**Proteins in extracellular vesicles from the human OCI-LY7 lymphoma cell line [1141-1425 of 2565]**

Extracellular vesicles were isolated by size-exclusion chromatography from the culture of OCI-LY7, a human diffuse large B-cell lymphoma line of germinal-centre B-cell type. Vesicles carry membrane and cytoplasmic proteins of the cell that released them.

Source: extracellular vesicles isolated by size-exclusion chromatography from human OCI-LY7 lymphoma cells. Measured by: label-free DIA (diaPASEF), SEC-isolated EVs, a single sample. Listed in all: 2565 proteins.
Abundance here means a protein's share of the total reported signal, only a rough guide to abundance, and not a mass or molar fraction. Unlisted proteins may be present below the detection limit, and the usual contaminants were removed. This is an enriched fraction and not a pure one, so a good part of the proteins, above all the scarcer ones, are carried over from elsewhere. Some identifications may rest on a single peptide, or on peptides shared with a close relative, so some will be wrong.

| gene | name | abundance (ppm) | usual location |
| --- | --- | --- | --- |
| CARM1 | Histone-arginine methyltransferase CARM1 | 110 | nucleus and cytoplasm |
| ARPC5L | Actin-related protein 2/3 complex subunit 5-like protein | 110 | cytoplasm and cytoskeleton |
| LUC7L2 | Putative RNA-binding protein Luc7-like 2 | 110 | nucleus and nucleoplasm |
| SCPEP1 | Retinoid-inducible serine carboxypeptidase | 110 | secreted |
| KIF4A | Chromosome-associated kinesin KIF4A | 110 | nucleus and cytoplasm |
| MAP4K1 | Mitogen-activated protein kinase kinase kinase kinase 1 | 110 |  |
| DNMBP | Dynamin-binding protein | 110 | cytoplasm and Golgi |
| PRCP | Lysosomal Pro-X carboxypeptidase | 110 | lysosome |
| NEO1 | Neogenin | 110 | cell membrane |
| HDHD2 | Haloacid dehalogenase-like hydrolase domain-containing protein 2 | 110 |  |
| PTPN6 | Tyrosine-protein phosphatase non-receptor type 6 | 110 | cytoplasm and nucleus |
| CERT1 | Ceramide transfer protein | 110 | cytoplasm and Golgi |
| PABPC1 | Polyadenylate-binding protein 1 | 110 | cytoplasm and stress granule |
| ACIN1 | Apoptotic chromatin condensation inducer in the nucleus | 110 | nucleus and nucleoplasm |
| EXOSC4 | Exosome complex component RRP41 | 110 | cytoplasm and nucleus |
| ANKRD13A | Ankyrin repeat domain-containing protein 13A | 110 | cell membrane and late endosome |
| RPL22 | Large ribosomal subunit protein eL22 | 110 | cytoplasm |
| CPOX | Oxygen-dependent coproporphyrinogen-III oxidase, mitochondrial | 110 | mitochondrion |
| ADGRE5 | Adhesion G protein-coupled receptor E5 | 110 | cell membrane and secreted |
| NUDCD1 | NudC domain-containing protein 1 | 110 | cytoplasm and nucleus |
| HLA-G | HLA class I histocompatibility antigen, alpha chain G | 110 | cell membrane and endoplasmic reticulum |
| UGDH | UDP-glucose 6-dehydrogenase | 110 |  |
| TAB1 | TGF-beta-activated kinase 1 and MAP3K7-binding protein 1 | 110 | cytoplasm and cytosol |
| PI16 | Peptidase inhibitor 16 | 110 | secreted |
| PRKACA | cAMP-dependent protein kinase catalytic subunit alpha | 110 | cytoplasm and cell membrane |
| NUDC | Nuclear migration protein nudC | 110 | cytoplasm and cytoskeleton |
| SNX27 | Sorting nexin-27 | 110 | early endosome membrane and cytoplasm |
| LRRC40 | Leucine-rich repeat-containing protein 40 | 110 |  |
| C17orf75 | Protein Njmu-R1 | 110 | Golgi and cytoplasmic vesicle |
| FAH | Fumarylacetoacetase | 110 |  |
| CBL | E3 ubiquitin-protein ligase CBL | 110 | cytoplasm and cell membrane |
| GAS6 | Growth arrest-specific protein 6 | 110 | secreted |
| PIN1 | Peptidyl-prolyl cis-trans isomerase NIMA-interacting 1 | 110 | nucleus and cytoplasm |
| GRAP | GRB2-related adapter protein | 110 | membrane and synapse |
| CSRP1 | Cysteine and glycine-rich protein 1 | 110 | nucleus |
| RPIA | Ribose-5-phosphate isomerase | 110 |  |
| CAPZB | F-actin-capping protein subunit beta | 110 | cytoplasm and cytoskeleton |
| VPS45 | Vacuolar protein sorting-associated protein 45 | 110 | Golgi and endosome membrane |
| SRGAP2B | SLIT-ROBO Rho GTPase-activating protein 2B | 110 |  |
| DDX23 | Probable ATP-dependent RNA helicase DDX23 | 110 | nucleus and chromosome |
| SORT1 | Sortilin | 110 | Golgi and endosome membrane |
| TMEM102 | Transmembrane protein 102 | 110 | cell membrane |
| TRAPPC6A | Trafficking protein particle complex subunit 6A | 110 | Golgi and endoplasmic reticulum |
| MATR3 | Matrin-3 | 110 | nucleus |
| MICAL1 | [F-actin]-monooxygenase MICAL1 | 110 | cytoplasm and cytoskeleton |
| IFI16 | Gamma-interferon-inducible protein 16 | 110 | nucleus and cytoplasm |
| GLB1 | Beta-galactosidase | 110 | lysosome and cytoplasm |
| CDK6 | Cyclin-dependent kinase 6 | 110 | cytoplasm and nucleus |
| CKB | Creatine kinase B-type | 110 | cytoplasm and cytosol |
| INSR | Insulin receptor | 100 | cell membrane and late endosome |
| NRP2 | Neuropilin-2 | 100 | membrane and secreted |
| PPME1 | Protein phosphatase methylesterase 1 | 100 |  |
| RAB6B | Ras-related protein Rab-6B | 100 | Golgi and endoplasmic reticulum |
| PI4KA | Phosphatidylinositol 4-kinase alpha | 100 | cytoplasm and cell membrane |
| PLA2G7 | Platelet-activating factor acetylhydrolase | 100 | secreted and extracellular space |
| GNPNAT1 | Glucosamine 6-phosphate N-acetyltransferase | 100 | Golgi and endosome membrane |
| VPS28 | Vacuolar protein sorting-associated protein 28 homolog | 100 | cell membrane and late endosome membrane |
| TYW5 | tRNA wybutosine-synthesizing protein 5 | 100 |  |
| SNTB1 | Beta-1-syntrophin | 100 | cell membrane and sarcolemma |
| NRDC | Nardilysin | 100 | mitochondrion and cell projection |
| RPS27A | Ubiquitin-ribosomal protein eS31 fusion protein | 100 | cytoplasm and nucleus |
| SKP1 | S-phase kinase-associated protein 1 | 100 |  |
| SYK | Tyrosine-protein kinase SYK | 100 | cell membrane and cytoplasm |
| PGLS | 6-phosphogluconolactonase | 100 | cytoplasm |
| GNA13 | Guanine nucleotide-binding protein subunit alpha-13 | 100 | cell membrane and melanosome |
| PSME4 | Proteasome activator complex subunit 4 | 100 | cytoplasm and cytosol |
| EPN1 | Epsin-1 | 100 | cytoplasm and cell membrane |
| EVI2B | Protein EVI2B | 100 | membrane |
| SEH1L | Nucleoporin SEH1 | 100 | chromosome and centromere |
| UTP4 | U3 small nucleolar RNA-associated protein 4 homolog | 100 | nucleus and nucleolus |
| MCCC2 | Methylcrotonoyl-CoA carboxylase beta chain, mitochondrial | 100 | mitochondrion |
| SLC26A6 | Solute carrier family 26 member 6 | 100 | cell membrane and apical cell membrane |
| EXOSC2 | Exosome complex component RRP4 | 100 | cytoplasm and nucleus |
| PHB1 | Prohibitin 1 | 100 | mitochondrion and nucleus |
| POLD1 | DNA polymerase delta catalytic subunit | 100 | nucleus |
| CD55 | Complement decay-accelerating factor | 100 | cell membrane and secreted |
| OSTF1 | Osteoclast-stimulating factor 1 | 100 | cytoplasm |
| LDHB | L-lactate dehydrogenase B chain | 100 | cytoplasm and mitochondrion |
| AP1S2 | AP-1 complex subunit sigma-2 | 100 | Golgi and cytoplasmic vesicle membrane |
| SLC25A3 | Solute carrier family 25 member 3 | 100 | mitochondrion |
| RALGPS2 | Ras-specific guanine nucleotide-releasing factor RalGPS2 | 100 | cytoplasm and cell membrane |
| PTPN9 | Tyrosine-protein phosphatase non-receptor type 9 | 100 | cytoplasm |
| SPINK5 | Serine protease inhibitor Kazal-type 5 | 100 | secreted |
| ARHGAP30 | Rho GTPase-activating protein 30 | 100 | cytoplasmic vesicle |
| RPS18 | Small ribosomal subunit protein uS13 | 100 | cytoplasm |
| SAAL1 | Protein SAAL1 | 100 | nucleus |
| ARMT1 | Damage-control phosphatase ARMT1 | 99 |  |
| WDR81 | WD repeat-containing protein 81 | 99 | early endosome membrane and late endosome membrane |
| ARRDC1 | Arrestin domain-containing protein 1 | 99 | cell membrane |
| CUL3 | Cullin-3 | 99 | nucleus and Golgi |
| APOBEC3G | DNA dC->dU-editing enzyme APOBEC-3G | 99 | cytoplasm and nucleus |
| LDAH | Lipid droplet-associated hydrolase | 99 | lipid droplet and endoplasmic reticulum |
| ARFIP1 | Arfaptin-1 | 99 | Golgi |
| SLC7A6 | Y+L amino acid transporter 2 | 98 | cell membrane |
| RASAL1 | RasGAP-activating-like protein 1 | 98 |  |
| MARK2 | Serine/threonine-protein kinase MARK2 | 98 | cell membrane and cytoplasm |
| PACSIN1 | Protein kinase C and casein kinase substrate in neurons protein 1 | 98 | cytoplasm and cell projection |
| SNX2 | Sorting nexin-2 | 97 | early endosome membrane and cell projection |
| PLEK | Pleckstrin | 97 |  |
| C3P1 | Putative protein C3P1 | 97 |  |
| PREP | Prolyl endopeptidase | 97 | cytoplasm |
| ATP13A3 | Polyamine-transporting ATPase 13A3 | 97 | recycling endosome membrane and early endosome membrane |
| NPC1 | NPC intracellular cholesterol transporter 1 | 97 | late endosome membrane and lysosome |
| SMARCA5 | SWI/SNF-related matrix-associated actin-dependent regulator of chromatin subfamily A member 5 | 97 | nucleus and chromosome |
| FYN | Tyrosine-protein kinase Fyn | 97 | cytoplasm and nucleus |
| PYGM | Glycogen phosphorylase, muscle form | 97 |  |
| RPL34 | Large ribosomal subunit protein eL34 | 96 | cytoplasm and cytosol |
| RPRD1B | Regulation of nuclear pre-mRNA domain-containing protein 1B | 96 | nucleus |
| AP3M1 | AP-3 complex subunit mu-1 | 96 | Golgi and cytoplasmic vesicle membrane |
| ATP6V0D1 | V-type proton ATPase subunit d 1 | 95 | membrane and lysosome |
| QPRT | Nicotinate-nucleotide pyrophosphorylase [carboxylating] | 95 |  |
| COPG1 | Coatomer subunit gamma-1 | 95 | cytoplasm and Golgi |
| LUC7L3 | Luc7-like protein 3 | 95 | nucleus |
| GMFG | Glia maturation factor gamma | 95 |  |
| HDAC6 | Protein deacetylase HDAC6 | 95 | cytoplasm and cytoskeleton |
| FARP1 | FERM, ARHGEF and pleckstrin domain-containing protein 1 | 95 | cell membrane and synapse |
| MFGE8 | Lactadherin | 95 | membrane and secreted |
| DCBLD2 | Discoidin, CUB and LCCL domain-containing protein 2 | 95 | membrane |
| EFEMP1 | EGF-containing fibulin-like extracellular matrix protein 1 | 95 | secreted and extracellular space |
| AP2B1 | AP-2 complex subunit beta | 94 | cell membrane and membrane |
| IDH2 | Isocitrate dehydrogenase [NADP], mitochondrial | 94 | mitochondrion |
| LIMS1 | LIM and senescent cell antigen-like-containing domain protein 1 | 94 | cell junction and focal adhesion |
| PCDHGC3 | Protocadherin gamma-C3 | 94 | cell membrane |
| POLR1C | DNA-directed RNA polymerases I and III subunit RPAC1 | 94 | nucleus and nucleolus |
| UBA2 | SUMO-activating enzyme subunit 2 | 94 | cytoplasm and nucleus |
| CPA3 | Mast cell carboxypeptidase A | 94 | cytoplasmic vesicle and secretory vesicle |
| IRAG2 | Inositol 1,4,5-triphosphate receptor associated 2 | 94 | cytoplasm and endoplasmic reticulum |
| CASC3 | Protein CASC3 | 94 | cytoplasm and perinuclear region |
| STUB1 | E3 ubiquitin-protein ligase CHIP | 93 | cytoplasm and nucleus |
| CD79B | B-cell antigen receptor complex-associated protein beta chain | 93 | cell membrane |
| DCTN2 | Dynactin subunit 2 | 93 | cytoplasm and cytoskeleton |
| NCKAP1L | Nck-associated protein 1-like | 93 | cell membrane and cytoplasm |
| RELA | Transcription factor p65 | 92 | nucleus and cytoplasm |
| IGF2R | Cation-independent mannose-6-phosphate receptor | 92 | Golgi and endosome membrane |
| TRA2B | Transformer-2 protein homolog beta | 92 | nucleus |
| ANP32E | Acidic leucine-rich nuclear phosphoprotein 32 family member E | 92 | cytoplasm and nucleus |
| STX7 | Syntaxin-7 | 92 | early endosome membrane |
| CYBB | NADPH oxidase 2 | 92 | cell membrane |
| ELAC2 | Zinc phosphodiesterase ELAC protein 2 | 92 | mitochondrion and nucleus |
| PACSIN2 | Protein kinase C and casein kinase substrate in neurons protein 2 | 91 | cytoplasm and cytoskeleton |
| PBDC1 | Protein PBDC1 | 91 |  |
| MBLAC2 | Acyl-coenzyme A thioesterase MBLAC2 | 91 | endoplasmic reticulum and cell membrane |
| GSR | Glutathione reductase, mitochondrial | 91 | mitochondrion and cytoplasm |
| EFL1 | Elongation factor-like GTPase 1 | 91 |  |
| RPL10A | Large ribosomal subunit protein uL1 | 91 | cytoplasm |
| GGPS1 | Geranylgeranyl pyrophosphate synthase | 91 | cytoplasm and perinuclear region |
| MYG1 | MYG1 exonuclease | 91 | nucleus and nucleoplasm |
| ARL1 | ADP-ribosylation factor-like protein 1 | 90 | Golgi and membrane |
| DCPS | m7GpppX diphosphatase | 90 | cytoplasm and nucleus |
| EIF3CL/EIF3C | Eukaryotic translation initiation factor 3 subunit C-like protein | 90 | cytoplasm |
| PSIP1 | PC4 and SFRS1-interacting protein | 90 | nucleus |
| CTNNA1 | Catenin alpha-1 | 90 | cytoplasm and cytoskeleton |
| OSBP | Oxysterol-binding protein 1 | 90 | cytoplasm and cytosol |
| KPNA1 | Importin subunit alpha-5 | 90 | cytoplasm and nucleus |
| DBN1 | Drebrin | 90 | cytoplasm and cell projection |
| CTDSP1 | Carboxy-terminal domain RNA polymerase II polypeptide A small phosphatase 1 | 90 | nucleus |
| CEP44 | Centrosomal protein of 44 kDa | 90 | cytoplasm and cytoskeleton |
| DMD | Dystrophin | 89 | cell membrane and sarcolemma |
| NCCRP1 | F-box only protein 50 | 89 | cytoplasm |
| EEPD1 | Endonuclease/exonuclease/phosphatase family domain-containing protein 1 | 89 |  |
| GALK1 | Galactokinase | 89 |  |
| IPO7 | Importin-7 | 89 | cytoplasm and nucleus |
| MED30 | Mediator of RNA polymerase II transcription subunit 30 | 89 | nucleus |
| FAM53C | Protein FAM53C | 89 |  |
| SRSF10 | Serine/arginine-rich splicing factor 10 | 89 | nucleus and cytoplasm |
| ACACA | Acetyl-CoA carboxylase 1 | 89 | cytoplasm and cytosol |
| HMCES | Abasic site processing protein HMCES | 89 | chromosome |
| BROX | BRO1 domain-containing protein BROX | 89 | nucleus |
| RAB5C | Ras-related protein Rab-5C | 88 | cell membrane and early endosome membrane |
| IGF2BP1 | Insulin-like growth factor 2 mRNA-binding protein 1 | 88 | nucleus and cytoplasm |
| CYB5B | Cytochrome b5 type B | 88 | mitochondrion |
| HSPA5 | Endoplasmic reticulum chaperone BiP | 88 | endoplasmic reticulum and melanosome |
| MPP7 | MAGUK p55 subfamily member 7 | 88 | membrane and lateral cell membrane |
| HBS1L | HBS1-like protein | 88 | cytoplasm |
| NCAPD2 | Condensin complex subunit 1 | 88 | nucleus and cytoplasm |
| FAM120A | Constitutive coactivator of PPAR-gamma-like protein 1 | 88 | cytoplasm and cell membrane |
| FBLL1/FBL | RNA 2'-O-methyltransferase FBLL1 | 87 | nucleus and nucleolus |
| EIF1AY/EIF1AX | Eukaryotic translation initiation factor 1A, Y-chromosomal | 87 | cytoplasm |
| PLXNB2 | Plexin-B2 | 87 | cell membrane |
| SKIC8 | Superkiller complex protein 8 | 87 | nucleus and cytoplasm |
| USO1 | General vesicular transport factor p115 | 87 | cytoplasm and cytosol |
| RPS6KA3 | Ribosomal protein S6 kinase alpha-3 | 87 | nucleus and cytoplasm |
| HNRNPM | Heterogeneous nuclear ribonucleoprotein M | 87 | nucleus and nucleolus |
| TAOK1 | Serine/threonine-protein kinase TAO1 | 87 | cytoplasm |
| DCAF1 | DDB1- and CUL4-associated factor 1 | 87 | cytoplasm and nucleus |
| KIF5B | Kinesin-1 heavy chain | 87 | cytoplasm and cytoskeleton |
| COL5A1 | Collagen alpha-1(V) chain | 86 | secreted and extracellular space |
| CD9 | CD9 antigen | 86 | cell membrane and membrane |
| HIP1 | Huntingtin-interacting protein 1 | 86 | cytoplasm and nucleus |
| REXO2 | Oligoribonuclease, mitochondrial | 85 | mitochondrion and cytoplasm |
| STXBP1 | Syntaxin-binding protein 1 | 85 | cytoplasm and cytosol |
| PITHD1 | PITH domain-containing protein 1 | 85 | cytoplasm |
| TEC | Tyrosine-protein kinase Tec | 85 | cytoplasm and cell membrane |
| SMC4 | Structural maintenance of chromosomes protein 4 | 85 | nucleus and cytoplasm |
| COX4I1 | Cytochrome c oxidase subunit 4 isoform 1, mitochondrial | 85 | mitochondrion |
| ADK | Adenosine kinase | 85 | nucleus and cytoplasm |
| UBTF | Nucleolar transcription factor 1 | 84 | nucleus and nucleolus |
| MYDGF | Myeloid-derived growth factor | 84 | secreted and endoplasmic reticulum |
| PALS2 | Protein PALS2 | 84 | membrane |
| TXN | Thioredoxin | 84 | nucleus and cytoplasm |
| KNTC1 | Kinetochore-associated protein 1 | 84 | cytoplasm and nucleus |
| NCOA5 | Nuclear receptor coactivator 5 | 84 | nucleus |
| ASPSCR1 | Tether containing UBX domain for GLUT4 | 83 | endomembrane system and endoplasmic reticulum |
| TOP2B | DNA topoisomerase 2-beta | 83 | nucleus and nucleolus |
| DHX57 | Putative ATP-dependent RNA helicase DHX57 | 83 |  |
| MANF | Mesencephalic astrocyte-derived neurotrophic factor | 83 | secreted and endoplasmic reticulum |
| TMCO1 | Calcium load-activated calcium channel | 83 | endoplasmic reticulum and Golgi |
| DFFA | DNA fragmentation factor subunit alpha | 83 | cytoplasm |
| NT5C2 | Cytosolic purine 5'-nucleotidase | 83 | cytoplasm and cytosol |
| PCK2 | Phosphoenolpyruvate carboxykinase [GTP], mitochondrial | 83 | mitochondrion |
| IL1RAP | Interleukin-1 receptor accessory protein | 83 | cell membrane and secreted |
| AP1G1 | AP-1 complex subunit gamma-1 | 82 | Golgi and cytoplasmic vesicle |
| TK1 | Thymidine kinase, cytosolic | 82 | cytoplasm |
| LANCL1 | Glutathione S-transferase LANCL1 | 82 | cytoplasm and cell membrane |
| EIF2S2 | Eukaryotic translation initiation factor 2 subunit 2 | 82 | cytoplasm and cytosol |
| CEP41 | Centrosomal protein of 41 kDa | 82 | cytoplasm and cytoskeleton |
| MVD | Diphosphomevalonate decarboxylase | 81 | cytoplasm |
| PAK4 | Serine/threonine-protein kinase PAK 4 | 81 | cytoplasm |
| CTRC | Chymotrypsin-C | 81 |  |
| HSPG2 | Basement membrane-specific heparan sulfate proteoglycan core protein | 81 | secreted and extracellular space |
| ABI3BP | Target of Nesh-SH3 | 81 | secreted |
| ITGB3 | Integrin beta-3 | 81 | cell membrane and cell projection |
| KIDINS220 | Kinase D-interacting substrate of 220 kDa | 81 | membrane and late endosome |
| VDAC1 | Non-selective voltage-gated ion channel VDAC1 | 80 | mitochondrion and cell membrane |
| IDH1 | Isocitrate dehydrogenase [NADP] cytoplasmic | 80 | cytoplasm and cytosol |
| LSM1 | U6 snRNA-associated Sm-like protein LSm1 | 80 | cytoplasm and p-body |
| EXT2 | Exostosin-2 | 80 | Golgi and endoplasmic reticulum |
| PRPS2 | Ribose-phosphate pyrophosphokinase 2 | 80 |  |
| HADHB | Trifunctional enzyme subunit beta, mitochondrial | 79 | mitochondrion and endoplasmic reticulum |
| GATD3 | Glutamine amidotransferase-like class 1 domain-containing protein 3, mitochondrial | 79 | mitochondrion |
| CMAS | N-acylneuraminate cytidylyltransferase | 79 | nucleus |
| KTN1 | Kinectin | 79 | endoplasmic reticulum |
| PSMD1 | 26S proteasome non-ATPase regulatory subunit 1 | 79 |  |
| ANXA6 | Annexin A6 | 79 | cytoplasm and melanosome |
| RAB10 | Ras-related protein Rab-10 | 79 | cytoplasmic vesicle membrane and Golgi |
| RANGAP1 | Ran GTPase-activating protein 1 | 78 | cytoplasm and nucleus |
| PSMA1 | Proteasome subunit alpha type-1 | 78 | cytoplasm and nucleus |
| CSNK1A1 | Casein kinase I isoform alpha | 78 | cytoplasm and cytoskeleton |
| FRYL | Protein furry homolog-like | 78 |  |
| AEBP1 | Adipocyte enhancer-binding protein 1 | 78 | secreted and cytoplasm |
| MFAP4 | Microfibril-associated glycoprotein 4 | 78 | secreted and extracellular space |
| GNG2 | Guanine nucleotide-binding protein G(I)/G(S)/G(O) subunit gamma-2 | 77 | cell membrane |
| ESD | S-formylglutathione hydrolase | 77 | cytoplasm and cytoplasmic vesicle |
| PPP1R7 | Protein phosphatase 1 regulatory subunit 7 | 77 | nucleus |
| RBP1 | Retinol-binding protein 1 | 77 | cytoplasm and lipid droplet |
| ABI1 | Abl interactor 1 | 77 | cytoplasm and nucleus |
| STAT1 | Signal transducer and activator of transcription 1-alpha/beta | 77 | cytoplasm and nucleus |
| MYH11 | Myosin-11 | 76 | melanosome |
| SLTM | SAFB-like transcription modulator | 76 | nucleus |
| EXT1 | Exostosin-1 | 76 | Golgi and endoplasmic reticulum |
| SEC23A | Protein transport protein Sec23A | 76 | cytoplasmic vesicle and copii-coated vesicle membrane |
| PTPRS | Receptor-type tyrosine-protein phosphatase S | 75 | cell membrane and cell projection |
| FBN2 | Fibrillin-2 | 75 | secreted and extracellular space |
| USP16 | Ubiquitin carboxyl-terminal hydrolase 16 | 75 | nucleus and cytoplasm |
| ALDH1A1 | Aldehyde dehydrogenase 1A1 | 75 | cytoplasm and cytosol |
| PSD4 | PH and SEC7 domain-containing protein 4 | 75 | cell membrane and cell projection |
| PSME2 | Proteasome activator complex subunit 2 | 75 |  |
| CLUH | Clustered mitochondria protein homolog | 75 | cytoplasm and cytoplasmic granule |
| SF3B2 | Splicing factor 3B subunit 2 | 75 | nucleus |
| STAM | Signal transducing adapter molecule 1 | 74 | cytoplasm and early endosome membrane |
| MTMR6 | Phosphatidylinositol-3,5-bisphosphate 3-phosphatase MTMR6 | 74 | cytoplasm and endoplasmic reticulum |
| VBP1 | Prefoldin subunit 3 | 74 | cytoplasm and nucleus |
| CHAD | Chondroadherin | 74 | secreted and extracellular space |
| COMMD3 | COMM domain-containing protein 3 | 74 | cytoplasm and nucleus |
| ATXN2L | Ataxin-2-like protein | 74 | membrane and cytoplasm |
| ISOC1 | Isochorismatase domain-containing protein 1 | 74 |  |
| SNAP23 | Synaptosomal-associated protein 23 | 73 | cell membrane and synapse |
| RPA1 | Replication protein A 70 kDa DNA-binding subunit | 73 | nucleus and pml body |
| CSTF3 | Cleavage stimulation factor subunit 3 | 73 | nucleus |
| ALOX15 | Polyunsaturated fatty acid lipoxygenase ALOX15 | 73 | cytoplasm and cytosol |
| APOD | Apolipoprotein D | 73 | secreted |
| SAE1 | SUMO-activating enzyme subunit 1 | 73 | nucleus |
| ATP10D | Phospholipid-transporting ATPase VD | 73 | cell membrane and endoplasmic reticulum |
| UMPS | Uridine 5'-monophosphate synthase | 73 |  |
| PLBD1 | Phospholipase B-like 1 | 72 | lysosome |
| RAB8B | Ras-related protein Rab-8B | 72 | cell membrane and cytoplasmic vesicle |
| LRBA | Lipopolysaccharide-responsive and beige-like anchor protein | 72 | cell membrane and endoplasmic reticulum |
| PI4K2A | Phosphatidylinositol 4-kinase type 2-alpha | 72 | Golgi and membrane raft |
| DBR1 | Lariat debranching enzyme | 72 | nucleus |
| AP1M1 | AP-1 complex subunit mu-1 | 72 | Golgi and cytoplasmic vesicle |
| NAA25 | N-alpha-acetyltransferase 25, NatB auxiliary subunit | 72 | cytoplasm |
| THOC2 | THO complex subunit 2 | 72 | nucleus and cytoplasm |
| XPO7 | Exportin-7 | 72 | cytoplasm and nucleus |
| NCBP1 | Nuclear cap-binding protein subunit 1 | 72 | nucleus and cytoplasm |
| NUCB1 | Nucleobindin-1 | 72 | Golgi and cytoplasm |